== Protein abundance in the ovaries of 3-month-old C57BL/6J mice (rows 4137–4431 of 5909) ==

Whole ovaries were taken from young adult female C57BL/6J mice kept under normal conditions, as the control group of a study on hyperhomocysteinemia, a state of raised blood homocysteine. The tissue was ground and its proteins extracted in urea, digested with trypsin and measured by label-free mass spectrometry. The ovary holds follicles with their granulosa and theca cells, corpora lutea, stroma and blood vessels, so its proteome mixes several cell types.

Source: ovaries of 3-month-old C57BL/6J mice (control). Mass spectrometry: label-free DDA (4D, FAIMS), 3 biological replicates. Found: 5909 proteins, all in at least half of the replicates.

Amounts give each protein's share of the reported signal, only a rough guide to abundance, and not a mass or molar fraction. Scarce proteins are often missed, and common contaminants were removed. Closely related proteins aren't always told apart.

4137. Yipf5 Protein YIPF5 | 11 ppm
4138. Rmnd5a E3 ubiquitin-protein ligase RMND5A | 11 ppm
4139. Lifr Leukemia inhibitory factor receptor | 11 ppm
4140. Lyrm4 LYR motif-containing protein 4 | 11 ppm
4141. Ikbkg NF-kappa-B essential modulator | 11 ppm
4142. Phldb2 Pleckstrin homology-like domain family B member 2 | 11 ppm
4143. Hacd2 Very-long-chain (3R)-3-hydroxyacyl-CoA dehydratase 2 | 11 ppm
4144. Faim Fas apoptotic inhibitory molecule 1 | 11 ppm
4145. Slc9a1 Sodium/hydrogen exchanger 1 | 11 ppm
4146. Fgfr1op2 FGFR1 oncogene partner 2 homolog | 11 ppm
4147. Ikbkb Inhibitor of nuclear factor kappa-B kinase subunit beta | 11 ppm
4148. Vars2 Valine--tRNA ligase, mitochondrial | 11 ppm
4149. Pbx1 Pre-B-cell leukemia transcription factor 1 | 11 ppm
4150. Bag2 BAG family molecular chaperone regulator 2 | 11 ppm
4151. Ntpcr Cancer-related nucleoside-triphosphatase homolog | 11 ppm
4152. Mt1 Metallothionein-1 | 11 ppm
4153. Ckm Creatine kinase M-type | 10 ppm
4154. Atp11a Phospholipid-transporting ATPase IH | 10 ppm
4155. Cog1 Conserved oligomeric Golgi complex subunit 1 | 10 ppm
4156. Ndc1 Nucleoporin NDC1 | 10 ppm
4157. Slc1a5 Neutral amino acid transporter B(0) | 10 ppm
4158. Plek Pleckstrin | 10 ppm
4159. Mpv17 Mitochondrial inner membrane protein Mpv17 | 10 ppm
4160. Arsa Arylsulfatase A | 10 ppm
4161. Pank1 Pantothenate kinase 1 | 10 ppm
4162. Ndufaf3 NADH dehydrogenase [ubiquinone] 1 alpha subcomplex assembly factor 3 | 10 ppm
4163. Gpx8 Probable glutathione peroxidase 8 | 10 ppm
4164. Smyd5 Protein-lysine N-trimethyltransferase SMYD5 | 10 ppm
4165. Dnajc15 DnaJ homolog subfamily C member 15 | 10 ppm
4166. Psen1 Presenilin-1 | 10 ppm
4167. Jak3 Tyrosine-protein kinase JAK3 | 10 ppm
4168. Ppm1e Protein phosphatase 1E | 10 ppm
4169. Wdfy3 WD repeat and FYVE domain-containing protein 3 | 10 ppm
4170. Ddx56 Probable ATP-dependent RNA helicase DDX56 | 10 ppm
4171. Pno1 RNA-binding protein PNO1 | 10 ppm
4172. Atp6v1d V-type proton ATPase subunit D | 10 ppm
4173. Rps6ka1 Ribosomal protein S6 kinase alpha-1 | 10 ppm
4174. Sp3 Transcription factor Sp3 | 10 ppm
4175. Cgnl1 Cingulin-like protein 1 | 10 ppm
4176. Dnah5 Dynein axonemal heavy chain 5 | 10 ppm
4177. Tia1 Cytotoxic granule associated RNA binding protein TIA1 | 10 ppm
4178. Pelo Protein pelota homolog | 10 ppm
4179. Mnat1 CDK-activating kinase assembly factor MAT1 | 10 ppm
4180. Angel2 Protein angel homolog 2 | 10 ppm
4181. Gpd1 Glycerol-3-phosphate dehydrogenase [NAD(+)], cytoplasmic | 10 ppm
4182. Rnase4 Ribonuclease 4 | 10 ppm
4183. Nfib Nuclear factor 1 B-type | 10 ppm
4184. Lpcat1 Lysophosphatidylcholine acyltransferase 1 | 10 ppm
4185. Zfand6 AN1-type zinc finger protein 6 | 10 ppm
4186. Nme7 Nucleoside diphosphate kinase homolog 7 | 10 ppm
4187. Ston1 Stonin-1 | 10 ppm
4188. Ndufv3 NADH dehydrogenase [ubiquinone] flavoprotein 3, mitochondrial | 10 ppm
4189. Marchf5 E3 ubiquitin-protein ligase MARCHF5 | 10 ppm
4190. Dnajc19 Mitochondrial import inner membrane translocase subunit TIM14 | 10 ppm
4191. Cxadr Coxsackievirus and adenovirus receptor homolog | 10 ppm
4192. Q8C3W1 Uncharacterized protein C1orf198 homolog | 10 ppm
4193. Rmdn1 Regulator of microtubule dynamics protein 1 | 10 ppm
4194. Ints2 Integrator complex subunit 2 | 10 ppm
4195. Adipoq Adiponectin | 10 ppm
4196. Plekhf1 Pleckstrin homology domain-containing family F member 1 | 10 ppm
4197. Pde2a cGMP-dependent 3',5'-cyclic phosphodiesterase | 10 ppm
4198. Qtrt1 Queuine tRNA-ribosyltransferase catalytic subunit 1 | 10 ppm
4199. Mrps2 Small ribosomal subunit protein uS2m | 10 ppm
4200. Ptrhd1 Putative peptidyl-tRNA hydrolase PTRHD1 | 10 ppm
4201. Pi4kb Phosphatidylinositol 4-kinase beta | 10 ppm
4202. Ighv1-72 Ig heavy chain V region 1-72 | 10 ppm
4203. Trim12a Tripartite motif-containing protein 12A | 10 ppm
4204. Znf22 Zinc finger protein 22 | 10 ppm
4205. Wwox WW domain-containing oxidoreductase | 10 ppm
4206. Prpf18 Pre-mRNA-splicing factor 18 | 10 ppm
4207. Tmx4 Thioredoxin-related transmembrane protein 4 | 10 ppm
4208. Klhl22 Kelch-like protein 22 | 10 ppm
4209. Kif13a Kinesin-like protein KIF13A | 9.9 ppm
4210. Ccnt1 Cyclin-T1 | 9.9 ppm
4211. Supt7l STAGA complex 65 subunit gamma | 9.9 ppm
4212. Rps6ka5 Ribosomal protein S6 kinase alpha-5 | 9.9 ppm
4213. Fcer1g High affinity immunoglobulin epsilon receptor subunit gamma | 9.9 ppm
4214. Nexn Nexilin | 9.8 ppm
4215. Asap1 Arf-GAP with SH3 domain, ANK repeat and PH domain-containing protein 1 | 9.8 ppm
4216. Chd6 Chromodomain-helicase-DNA-binding protein 6 | 9.8 ppm
4217. Znf787 Zinc finger protein 787 | 9.8 ppm
4218. Stxbp6 Syntaxin-binding protein 6 | 9.8 ppm
4219. Rabepk Rab9 effector protein with kelch motifs | 9.8 ppm
4220. Rdh13 Retinol dehydrogenase 13 | 9.8 ppm
4221. Pomgnt2 Protein O-linked-mannose beta-1,4-N-acetylglucosaminyltransferase 2 | 9.8 ppm
4222. Rmc1 Regulator of MON1-CCZ1 complex | 9.8 ppm
4223. Tom1 Target of Myb1 membrane trafficking protein | 9.8 ppm
4224. Zftraf1 Zinc finger TRAF-type-containing protein 1 | 9.8 ppm
4225. Scrn3 Secernin-3 | 9.8 ppm
4226. Csnk1g1 Casein kinase I isoform gamma-1 | 9.8 ppm
4227. Mrps18b Small ribosomal subunit protein mS40 | 9.7 ppm
4228. Lrch3 DISP complex protein LRCH3 | 9.7 ppm
4229. Ryr2 Ryanodine receptor 2 | 9.7 ppm
4230. Maip1 m-AAA protease-interacting protein 1, mitochondrial | 9.7 ppm
4231. Opa3 Optic atrophy 3 protein homolog | 9.7 ppm
4232. Tcp11l2 T-complex protein 11-like protein 2 | 9.7 ppm
4233. Emc4 ER membrane protein complex subunit 4 | 9.7 ppm
4234. Mmgt1 ER membrane protein complex subunit 5 | 9.7 ppm
4235. P01671 Ig kappa chain V-III region PC 7175 | 9.7 ppm
4236. Polr2f DNA-directed RNA polymerases I, II, and III subunit RPABC2 | 9.7 ppm
4237. Gbp3 Guanylate-binding protein 3 | 9.7 ppm
4238. Stx16 Syntaxin-16 | 9.7 ppm
4239. Ssr3 Translocon-associated protein subunit gamma | 9.7 ppm
4240. Filip1l Filamin A-interacting protein 1-like | 9.7 ppm
4241. Med18 Mediator of RNA polymerase II transcription subunit 18 | 9.7 ppm
4242. Mrps11 Small ribosomal subunit protein uS11m | 9.6 ppm
4243. Slc33a1 Acetyl-coenzyme A transporter 1 | 9.6 ppm
4244. Dst Dystonin | 9.6 ppm
4245. Mrps25 Small ribosomal subunit protein mS25 | 9.6 ppm
4246. Parp12 Protein mono-ADP-ribosyltransferase PARP12 | 9.6 ppm
4247. Cc2d1a Coiled-coil and C2 domain-containing protein 1A | 9.6 ppm
4248. Dars2 Aspartate--tRNA ligase, mitochondrial | 9.6 ppm
4249. Cxxc1 CXXC-type zinc finger protein 1 | 9.6 ppm
4250. Grcc10 Protein C10 | 9.6 ppm
4251. Cdk2ap2 Cyclin-dependent kinase 2-associated protein 2 | 9.6 ppm
4252. Znfx1 NFX1-type zinc finger-containing protein 1 | 9.6 ppm
4253. Ncdn Neurochondrin | 9.6 ppm
4254. Pld4 5'-3' exonuclease PLD4 | 9.5 ppm
4255. Drap1 Dr1-associated corepressor | 9.5 ppm
4256. Fbxo4 F-box only protein 4 | 9.5 ppm
4257. Micu1 Calcium uptake protein 1, mitochondrial | 9.5 ppm
4258. Pym1 Partner of Y14 and mago | 9.5 ppm
4259. St3gal5 Lactosylceramide alpha-2,3-sialyltransferase | 9.5 ppm
4260. Tsr1 Pre-rRNA-processing protein TSR1 homolog | 9.5 ppm
4261. Tmem87a Transmembrane protein 87A | 9.5 ppm
4262. Slco2a1 Solute carrier organic anion transporter family member 2A1 | 9.5 ppm
4263. Fkbp11 Peptidyl-prolyl cis-trans isomerase FKBP11 | 9.5 ppm
4264. Eif5a2 Eukaryotic translation initiation factor 5A-2 | 9.5 ppm
4265. Dip2b Disco-interacting protein 2 homolog B | 9.4 ppm
4266. Amacr Alpha-methylacyl-CoA racemase | 9.4 ppm
4267. Gm12695 Uncharacterized protein C1orf87 homolog | 9.4 ppm
4268. Tbc1d17 TBC1 domain family member 17 | 9.4 ppm
4269. Prkag2 5'-AMP-activated protein kinase subunit gamma-2 | 9.3 ppm
4270. Ecsit Evolutionarily conserved signaling intermediate in Toll pathway, mitochondrial | 9.3 ppm
4271. Atg4b Cysteine protease ATG4B | 9.3 ppm
4272. Mrpl17 Large ribosomal subunit protein bL17m | 9.3 ppm
4273. Tuba4a Tubulin alpha-4A chain | 9.3 ppm
4274. Celf2 CUGBP Elav-like family member 2 | 9.3 ppm
4275. Hdhd3 Haloacid dehalogenase-like hydrolase domain-containing protein 3 | 9.3 ppm
4276. Chmp3 Charged multivesicular body protein 3 | 9.3 ppm
4277. Spon1 Spondin-1 | 9.3 ppm
4278. Ralgapa1 Ral GTPase-activating protein subunit alpha-1 | 9.3 ppm
4279. Nacc1 Nucleus accumbens-associated protein 1 | 9.3 ppm
4280. Trmt1 tRNA (guanine(26)-N(2))-dimethyltransferase | 9.3 ppm
4281. Tor1a Torsin-1A | 9.2 ppm
4282. Trim14 Tripartite motif-containing protein 14 | 9.2 ppm
4283. Limd1 LIM domain-containing protein 1 | 9.2 ppm
4284. Cog3 Conserved oligomeric Golgi complex subunit 3 | 9.2 ppm
4285. Sidt2 SID1 transmembrane family member 2 | 9.2 ppm
4286. Taf9 Transcription initiation factor TFIID subunit 9 | 9.2 ppm
4287. Sp1 Transcription factor Sp1 | 9.1 ppm
4288. Mycbp2 E3 ubiquitin-protein ligase MYCBP2 | 9.1 ppm
4289. Elmod2 ELMO domain-containing protein 2 | 9.1 ppm
4290. Cdk7 Cyclin-dependent kinase 7 | 9.1 ppm
4291. Endog Endonuclease G, mitochondrial | 9.1 ppm
4292. Phkb Phosphorylase b kinase regulatory subunit beta | 9.1 ppm
4293. Rab3d Ras-related protein Rab-3D | 9.1 ppm
4294. S100a9 Protein S100-A9 | 9.1 ppm
4295. Ubxn4 UBX domain-containing protein 4 | 9 ppm
4296. Card19 Caspase recruitment domain-containing protein 19 | 9 ppm
4297. Sfn 14-3-3 protein sigma | 9 ppm
4298. Uqcc3 Ubiquinol-cytochrome-c reductase complex assembly factor 3 | 9 ppm
4299. Dpagt1 UDP-N-acetylglucosamine--dolichyl-phosphate N-acetylglucosaminephosphotransferase | 9 ppm
4300. Sigmar1 Sigma non-opioid intracellular receptor 1 | 9 ppm
4301. Cd5l CD5 antigen-like | 9 ppm
4302. Mmaa Methylmalonic aciduria type A homolog, mitochondrial | 9 ppm
4303. H2-Eb1 H-2 class II histocompatibility antigen, E-B beta chain | 9 ppm
4304. Mier1 Mesoderm induction early response protein 1 | 8.9 ppm
4305. Carnmt1 Carnosine N-methyltransferase | 8.9 ppm
4306. Vps50 Syndetin | 8.9 ppm
4307. Tusc3 Dolichyl-diphosphooligosaccharide--protein glycosyltransferase subunit TUSC3 | 8.9 ppm
4308. Mrpl21 Large ribosomal subunit protein bL21m | 8.9 ppm
4309. Hint3 Adenosine 5'-monophosphoramidase HINT3 | 8.9 ppm
4310. Coq3 Ubiquinone biosynthesis O-methyltransferase, mitochondrial | 8.9 ppm
4311. Plxnd1 Plexin-D1 | 8.9 ppm
4312. Vkorc1l1 Vitamin K epoxide reductase complex subunit 1-like protein 1 | 8.9 ppm
4313. Dusp23 Dual specificity protein phosphatase 23 | 8.9 ppm
4314. Asf1a Histone chaperone ASF1A | 8.8 ppm
4315. Dnajc16 DnaJ homolog subfamily C member 16 | 8.8 ppm
4316. Ehmt1 Histone-lysine N-methyltransferase EHMT1 | 8.8 ppm
4317. Trim24 Transcription intermediary factor 1-alpha | 8.8 ppm
4318. Antkmt Adenine nucleotide translocase lysine N-methyltransferase | 8.8 ppm
4319. Ptma Prothymosin alpha | 8.8 ppm
4320. Yipf3 Protein YIPF3 | 8.8 ppm
4321. Cmtm3 CKLF-like MARVEL transmembrane domain-containing protein 3 | 8.8 ppm
4322. Ipo8 Importin-8 | 8.8 ppm
4323. Q9D937 Uncharacterized protein C11orf98 homolog | 8.8 ppm
4324. P18525 Ig heavy chain V region 5-84 | 8.8 ppm
4325. Wdr89 WD repeat-containing protein 89 | 8.7 ppm
4326. Bbs7 BBSome complex member BBS7 | 8.7 ppm
4327. Csf1r Macrophage colony-stimulating factor 1 receptor | 8.7 ppm
4328. Cybb NADPH oxidase 2 | 8.7 ppm
4329. Exosc3 Exosome complex component RRP40 | 8.7 ppm
4330. Smpd1 Sphingomyelin phosphodiesterase | 8.7 ppm
4331. Itgb4 Integrin beta-4 | 8.7 ppm
4332. Otulin Ubiquitin thioesterase otulin | 8.7 ppm
4333. Nxt2 NTF2-related export protein 2 | 8.7 ppm
4334. Mcrip1 Mapk-regulated corepressor-interacting protein 1 | 8.7 ppm
4335. Pomp Proteasome maturation protein | 8.7 ppm
4336. Eif4e3 Eukaryotic translation initiation factor 4E type 3 | 8.7 ppm
4337. Eef1akmt2 EEF1A lysine methyltransferase 2 | 8.7 ppm
4338. Igkv5-48 Immunoglobulin kappa variable 5-48 | 8.7 ppm
4339. Dusp14 Dual specificity protein phosphatase 14 | 8.6 ppm
4340. Phf10 PHD finger protein 10 | 8.6 ppm
4341. Hsd17b2 Estradiol 17-beta-dehydrogenase 2 | 8.6 ppm
4342. Agr2 Anterior gradient protein 2 homolog | 8.6 ppm
4343. Ttc27 Tetratricopeptide repeat protein 27 | 8.6 ppm
4344. Tapt1 Transmembrane anterior posterior transformation protein 1 | 8.6 ppm
4345. Aldob Fructose-bisphosphate aldolase B | 8.6 ppm
4346. Mapk8 Mitogen-activated protein kinase 8 | 8.6 ppm
4347. Wdr44 WD repeat-containing protein 44 | 8.6 ppm
4348. Mtmr9 Myotubularin-related protein 9 | 8.6 ppm
4349. Clp1 Polyribonucleotide 5'-hydroxyl-kinase Clp1 | 8.6 ppm
4350. Mipep Mitochondrial intermediate peptidase | 8.6 ppm
4351. Gnai1 Guanine nucleotide-binding protein G(i) subunit alpha-1 | 8.6 ppm
4352. Morf4l2 Mortality factor 4-like protein 2 | 8.5 ppm
4353. Zfp41 Zinc finger protein 41 | 8.5 ppm
4354. Gtf2e1 General transcription factor IIE subunit 1 | 8.5 ppm
4355. Nr3c1 Glucocorticoid receptor | 8.5 ppm
4356. Uprt Uracil phosphoribosyltransferase homolog | 8.5 ppm
4357. Ube2q2 Ubiquitin-conjugating enzyme E2 Q2 | 8.5 ppm
4358. Hat1 Histone acetyltransferase type B catalytic subunit | 8.5 ppm
4359. Jpt2 Jupiter microtubule associated homolog 2 | 8.5 ppm
4360. Brd3 Bromodomain-containing protein 3 | 8.5 ppm
4361. Alg9 Alpha-1,2-mannosyltransferase ALG9 | 8.5 ppm
4362. Lage3 EKC/KEOPS complex subunit Lage3 | 8.5 ppm
4363. Coro2a Coronin-2A | 8.5 ppm
4364. Ears2 Nondiscriminating glutamyl-tRNA synthetase EARS2, mitochondrial | 8.5 ppm
4365. Ankrd44 Serine/threonine-protein phosphatase 6 regulatory ankyrin repeat subunit B | 8.5 ppm
4366. Echdc2 Enoyl-CoA hydratase domain-containing protein 2, mitochondrial | 8.5 ppm
4367. Col11a1 Collagen alpha-1(XI) chain | 8.5 ppm
4368. Mrps7 Small ribosomal subunit protein uS7m | 8.5 ppm
4369. Ttc9c Tetratricopeptide repeat protein 9C | 8.4 ppm
4370. Rhob Rho-related GTP-binding protein RhoB | 8.4 ppm
4371. Dvl2 Segment polarity protein dishevelled homolog DVL-2 | 8.4 ppm
4372. Rbpj Recombining binding protein suppressor of hairless | 8.4 ppm
4373. Minpp1 Multiple inositol polyphosphate phosphatase 1 | 8.4 ppm
4374. Tubb3 Tubulin beta-3 chain | 8.4 ppm
4375. Vma21 Vacuolar ATPase assembly integral membrane protein Vma21 | 8.4 ppm
4376. Khdc4 KH homology domain-containing protein 4 | 8.4 ppm
4377. H2-Q7 H-2 class I histocompatibility antigen, Q7 alpha chain | 8.4 ppm
4378. Zhx3 Zinc fingers and homeoboxes protein 3 | 8.4 ppm
4379. Dchs1 Protocadherin-16 | 8.4 ppm
4380. H1-3 Histone H1.3 | 8.4 ppm
4381. Ube2d1 Ubiquitin-conjugating enzyme E2 D1 | 8.3 ppm
4382. Mgst3 Glutathione S-transferase 3, mitochondrial | 8.3 ppm
4383. Tceal9 Transcription elongation factor A protein-like 9 | 8.3 ppm
4384. Spast Spastin | 8.3 ppm
4385. Pgap1 GPI inositol-deacylase | 8.3 ppm
4386. Cyria CYFIP-related Rac1 interactor A | 8.3 ppm
4387. Bacc1 BPTF-associated chromatin complex component 1 | 8.3 ppm
4388. Rbm19 Probable RNA-binding protein 19 | 8.3 ppm
4389. Tmem9b Transmembrane protein 9B | 8.3 ppm
4390. Hgfac Hepatocyte growth factor activator serine protease | 8.3 ppm
4391. Cnot7 CCR4-NOT transcription complex subunit 7 | 8.3 ppm
4392. Atp6v1f V-type proton ATPase subunit F | 8.3 ppm
4393. Snta1 Alpha-1-syntrophin | 8.2 ppm
4394. Pbxip1 Pre-B-cell leukemia transcription factor-interacting protein 1 | 8.2 ppm
4395. Noc4l Nucleolar complex protein 4 homolog | 8.2 ppm
4396. Fam20b Glycosaminoglycan xylosylkinase | 8.2 ppm
4397. Tcf25 Ribosome quality control complex subunit TCF25 | 8.2 ppm
4398. Gcc1 GRIP and coiled-coil domain-containing protein 1 | 8.2 ppm
4399. Ganc Neutral alpha-glucosidase C | 8.2 ppm
4400. Pttg1ip Pituitary tumor-transforming gene 1 protein-interacting protein | 8.2 ppm
4401. Uhrf2 E3 ubiquitin-protein ligase UHRF2 | 8.2 ppm
4402. Alox5ap Arachidonate 5-lipoxygenase-activating protein | 8.2 ppm
4403. Ccdc186 Coiled-coil domain-containing protein 186 | 8.2 ppm
4404. Mrfap1 MORF4 family-associated protein 1 | 8.1 ppm
4405. Fundc2 FUN14 domain-containing protein 2 | 8.1 ppm
4406. Man1a1 Mannosyl-oligosaccharide 1,2-alpha-mannosidase IA | 8.1 ppm
4407. Nap1l5 Nucleosome assembly protein 1-like 5 | 8.1 ppm
4408. Psme4 Proteasome activator complex subunit 4 | 8.1 ppm
4409. Kif5a Kinesin heavy chain isoform 5A | 8.1 ppm
4410. Selenos Selenoprotein S | 8.1 ppm
4411. Steap4 Metalloreductase STEAP4 | 8 ppm
4412. Oxnad1 Oxidoreductase NAD-binding domain-containing protein 1 | 8 ppm
4413. Pex26 Peroxisome assembly protein 26 | 8 ppm
4414. P01843 Ig lambda-1 chain C region | 8 ppm
4415. Hdac7 Histone deacetylase 7 | 8 ppm
4416. Mrpl28 Large ribosomal subunit protein bL28m | 8 ppm
4417. Ankrd28 Serine/threonine-protein phosphatase 6 regulatory ankyrin repeat subunit A | 8 ppm
4418. Sfr1 Swi5-dependent recombination DNA repair protein 1 homolog | 8 ppm
4419. Glmp Glycosylated lysosomal membrane protein | 8 ppm
4420. Gab1 GRB2-associated-binding protein 1 | 8 ppm
4421. Mlst8 Target of rapamycin complex subunit LST8 | 8 ppm
4422. Dctn6 Dynactin subunit 6 | 8 ppm
4423. Mrps24 Small ribosomal subunit protein uS3m | 8 ppm
4424. Senp7 Sentrin-specific protease 7 | 8 ppm
4425. Znf830 Zinc finger protein 830 | 8 ppm
4426. Fdx2 Ferredoxin-2, mitochondrial | 8 ppm
4427. Stx6 Syntaxin-6 | 7.9 ppm
4428. Mien1 Migration and invasion enhancer 1 | 7.9 ppm
4429. Commd2 COMM domain-containing protein 2 | 7.9 ppm
4430. Polr2j DNA-directed RNA polymerase II subunit RPB11 | 7.9 ppm
4431. Taf6 Transcription initiation factor TFIID subunit 6 | 7.9 ppm